Outer mitochondrial transmembrane helix translocase (atad1b), Danio rerio

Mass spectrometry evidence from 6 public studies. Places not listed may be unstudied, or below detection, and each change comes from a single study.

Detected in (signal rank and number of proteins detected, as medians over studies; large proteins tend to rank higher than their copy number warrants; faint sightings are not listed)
• ventricle | #950 of 5000 (1 study)
• atrium | #1400 of 5300 (1 study)
• sperm | #1600 of 4700 (1 study)
• PAC2 cells | #2100 of 6400 (1 study)
• larval trunk | #2300 of 5700 (1 study)
• liver | #2600 of 5200 (1 study)
• embryo | #3900 of 7700 (1 study)

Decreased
• day 28 (late stationary phase) vs day 4 (early exponential phase) [zebrafish PAC2 embryonic cell line cultured cells]: 1.7× (n=3)
• day 18 (early stationary phase) vs day 7 (mid-exponential phase) [zebrafish PAC2 embryonic cell line cultured cells]: 2.2× (n=3)